# Danio rerio Ras-related protein Rab-35 (rab35a)

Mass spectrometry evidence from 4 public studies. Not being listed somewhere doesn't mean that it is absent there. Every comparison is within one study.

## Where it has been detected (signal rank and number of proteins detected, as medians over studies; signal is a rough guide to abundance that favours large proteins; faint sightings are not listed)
  endothelial cells	rank 980 of 2000 (1 study)
  larva	rank 2900 of 6000 (1 study)
  PAC2 cells	rank 3300 of 6400 (1 study)

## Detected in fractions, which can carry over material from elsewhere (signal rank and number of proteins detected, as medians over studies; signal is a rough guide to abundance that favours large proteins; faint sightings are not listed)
  lens, nucleus	rank 140 of 1500 (1 study)
  lens, cortex	rank 220 of 1600 (1 study)